Title: Sus scrofa Heterochromatin protein 1-binding protein 3 (HP1BP3)

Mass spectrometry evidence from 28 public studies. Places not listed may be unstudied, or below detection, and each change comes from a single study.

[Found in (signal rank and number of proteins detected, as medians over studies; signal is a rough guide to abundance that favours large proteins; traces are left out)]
  peripheral blood mononuclear cells: #250 of 2800 (1 study)
  lung: #400 of 4200 (2 studies, 200 to 600)
  stomach fundus: #300 of 2400 (1 study)
  left atrium: #470 of 5200 (1 study)
  lung: #460 of 4600 (1 study)
  pancreatic ductal organoids: #610 of 8300 (1 study)
  left ventricle: #490 of 5000 (1 study)
  granulosa cells: #440 of 3700 (2 studies, 340 to 540)
  airway leukocytes: #360 of 2400 (1 study)
  right ventricle: #520 of 5000 (1 study)
  right atrium: #540 of 5200 (1 study)
  small intestine submucosa: #340 of 1300 (1 study)
  kidney: #540 of 3300 (1 study)
  duodenum: #560 of 3500 (1 study)
  endometrium: #680 of 5100 (1 study)
  ileum: #560 of 3300 (1 study)
  lung upper lobe: #610 of 2900 (1 study)
  proximal colon: #670 of 3500 (1 study)
  heart: #560 of 2400 (1 study)
  heart left ventricle: #700 of 3500 (1 study)
  lung lower lobe: #690 of 3200 (1 study)
  pituitary gland: #1100 of 6400 (1 study)
  stomach pylorus: #740 of 3000 (1 study)
  jejunum: #790 of 3500 (1 study)
  pancreas: #1100 of 6500 (2 studies, 340 to 1800)
  caudate nucleus: #1000 of 5100 (1 study)
  glomerulus: #640 of 1400 (1 study)
  breast: #810 of 2200 (1 study)
  anterior pituitary cells: #1400 of 6400 (1 study)
  cecum: #1100 of 3500 (1 study)
  longissimus dorsi muscle: #1300 of 5100 (1 study)
  vocal fold: #740 of 1600 (1 study)
  cerebral cortex: #1300 of 4600 (1 study)
  distal colon: #1100 of 3200 (1 study)
  heart: #730 of 1400 (1 study)
  IPEC-J2 cells: #910 of 2000 (1 study)
  liver: #1400 of 3700 (2 studies, 1200 to 1700)
  IPEC-J2 cells (Sus scrofa with Salmonella enterica): #1200 of 2100 (1 study)
  skeletal muscle: #2000 of 3000 (1 study)

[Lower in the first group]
  longissimus dorsi muscle of large-body Lijiang pigs; 6 months vs 0 months old, large-body Lijiang pigs: 3.1-fold (n=3)
  longissimus dorsi muscle of small-body Lijiang pigs; 6 months vs 0 months old, small-body Lijiang pigs: 2.6-fold (n=3)